# Ccdc116 (Coiled-coil domain-containing protein 116), Mus musculus

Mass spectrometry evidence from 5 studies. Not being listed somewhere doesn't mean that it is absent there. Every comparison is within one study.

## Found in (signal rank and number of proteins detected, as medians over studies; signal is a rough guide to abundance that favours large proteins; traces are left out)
* sperm — #2300 of 4600 (2 studies, 1800 to 2900)
* round spermatids — #3400 of 5200 (1 study)

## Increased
* sorted male germ cells from mouse testis; round spermatids vs late diplotene spermatocytes: quantified only in Round spermatids (n=3)

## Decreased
* testis of six-week-old male C57 mice; NHWD870 (4 mg/kg, 3 weeks) vs untreated: 1.4x (n=3)